Rattus norvegicus Picalm, Phosphatidylinositol-binding clathrin assembly protein

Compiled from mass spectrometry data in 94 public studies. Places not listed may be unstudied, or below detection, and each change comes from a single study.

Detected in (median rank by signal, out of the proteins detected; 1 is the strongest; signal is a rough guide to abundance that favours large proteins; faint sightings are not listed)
bone marrow mesenchymal stromal cells: #180 of 7300 (1 study)
cardiac fibroblasts: #350 of 2800 (1 study)
Sertoli cells: #500 of 4400 (1 study)
spermatids: #520 of 4200 (1 study)
INS-1 832/13 cells: #500 of 3200 (1 study)
spermatocytes: #590 of 4300 (1 study)
glomerulus: #940 of 6200 (1 study)
R28 cells: #800 of 4200 (1 study)
kidney tubules: #980 of 5900 (1 study)
NR8383 cells: #860 of 3700 (2 studies, 830 to 900)
INS-1 cells: #1000 of 5000 (1 study)
lung: #1100 of 5100 (3 studies, 970 to 1100)
oligodendrocyte precursor cells: #880 of 3400 (1 study)
cardiomyocyte-neuron co-culture: #760 of 2500 (1 study)
primitive heart tube: #1300 of 7100 (1 study)
cochlea: #700 of 2000 (1 study)
kidney: #1000 of 4000 (6 studies, 910 to 1400)
INS-1E cells: #1300 of 6300 (2 studies, 1200 to 1400)
frontal cortex: #1300 of 5800 (2 studies, 1200 to 1400)
cerebral cortex: #1100 of 3900 (1 study)
left atrium: #1300 of 5600 (1 study)
cardiomyocytes: #1100 of 3500 (4 studies, 560 to 1800)
cultured neuronal cells: #1400 of 6300 (1 study)
atrial cardiomyocytes: #1200 of 4400 (1 study)
thymus: #1100 of 3800 (1 study)
spleen: #930 of 2600 (1 study)
right atrium: #1400 of 5700 (1 study)
neurointermediate lobe of pituitary: #1600 of 7400 (2 studies, 1500 to 1600)
skin: #510 of 780 (1 study)
cortical neurons: #1100 of 3300 (2 studies, 630 to 1500)
astrocytes: #1100 of 3700 (1 study)
neocortex: #1100 of 3300 (1 study)
heart ventricle: #920 of 2100 (1 study)
prostate: #1300 of 3900 (1 study)
biotube graft: #820 of 1600 (1 study)
spinal dorsal horn: #860 of 1700 (1 study)
spinal cord: #1700 of 6200 (3 studies, 320 to 2600)
nucleus accumbens: #1600 of 5900 (2 studies, 1400 to 1900)
hippocampus: #1400 of 4200 (10 studies, middle half 1200 to 1600)
liver: #1200 of 3300 (12 studies, middle half 1000 to 1300)
lateral septum: #1300 of 3800 (1 study)
right ventricle: #1600 of 5300 (1 study)
ovary: #1100 of 2400 (1 study)
left ventricle: #1700 of 5400 (1 study)
trigeminal ganglion: #1600 of 4800 (1 study)
RCS cells: #1300 of 3400 (1 study)
NR8383 macrophages: #840 of 1300 (1 study)
medial prefrontal cortex: #1600 of 4500 (1 study)
heart: #1500 of 4200 (9 studies, middle half 1300 to 2400)
C6 cells: #890 of 1300 (1 study)
heart primordium: #2200 of 7200 (1 study)
medial amygdala: #1800 of 4500 (1 study)
cerebellum molecular layer: #1900 of 5100 (1 study)
heart left ventricle: #1600 of 3400 (3 studies, 1500 to 2000)
brain: #1500 of 2800 (7 studies, 1200 to 1700)
testis: #1500 of 3000 (4 studies, 1300 to 1700)
colon: #1200 of 1800 (1 study)
submandibular gland: #1900 of 4700 (1 study)
cerebellar white matter: #2100 of 4900 (1 study)
PC12 cells: #1900 of 3600 (3 studies, 960 to 2100)
skeletal muscle: #2000 of 3400 (1 study)

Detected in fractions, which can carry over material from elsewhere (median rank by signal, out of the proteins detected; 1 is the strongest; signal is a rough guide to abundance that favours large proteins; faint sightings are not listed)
INS-1E cells, nucleus: #700 of 9300 (1 study)
cultured neuronal cells, culture medium: #580 of 2900 (1 study)
frontal cortex, synaptosomes: #940 of 6700 (1 study)
liver, microsomes: #1000 of 5400 (1 study)
right ventricle, mitochondria: #710 of 2500 (1 study)
INS-1E cells, cytoplasm: #1300 of 6800 (1 study)
INS-1E cells, membranes: #1500 of 9300 (1 study)
L6 myoblasts, membranes: #1600 of 6200 (1 study)

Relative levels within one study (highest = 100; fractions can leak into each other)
kidney 100, spleen 72, brain 71, lung 69, down to skeletal muscle 27
kidney 100, lung 80, testis 46, skeletal muscle 33
microvascular fragment spheroids 100, angiotumoroids 59, tumor cell spheroids 34
fractions of INS-1E cells: nucleus 100, cytoplasm 36, whole 35, membranes 28

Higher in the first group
angiotumoroid (tumor cells plus microvascular fragments) vs tumor cell spheroid, in angiotumoroids of primary rat breast tumor cells co-cultured with adipose-derived microvascular fragments in low-attachment culture vs spheroids of primary rat breast tumor cells grown in low-attachment culture: 1.7-fold (n=4)
Fbxw7 siRNA knockdown vs non-targeting control siRNA, in rat primary oligodendrocyte precursor cells differentiated into oligodendrocytes in culture for 72 h after siRNA electroporation: 1.3-fold (n=5)

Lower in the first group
angiotumoroid (tumor cells plus microvascular fragments) vs microvascular fragment spheroid, in angiotumoroids of primary rat breast tumor cells co-cultured with adipose-derived microvascular fragments in low-attachment culture vs spheroids of rat adipose-derived microvascular fragments grown in low-attachment culture: 1.6-fold (n=4)

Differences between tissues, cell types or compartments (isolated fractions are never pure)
synaptic vesicle fraction vs synaptosome fraction, in Rattus norvegicus brain: 3.6-fold lower (n=3)
cardiac fibroblasts vs cardiomyocytes, in Rattus norvegicus: 1.5-fold higher (n=3)
membrane fraction vs total lysate, in Rattus norvegicus INS-1E cells: 1.5-fold lower (n=3)
nucleus vs total lysate, in Rattus norvegicus INS-1E cells: 2.7-fold higher (n=3)
kidney vs liver, in Rattus norvegicus: 1.6-fold higher (n=3)
leg muscle vs kidney, in Rattus norvegicus: 2.7-fold lower (n=4)
testis vs kidney, in Rattus norvegicus: 2.1-fold lower (n=4)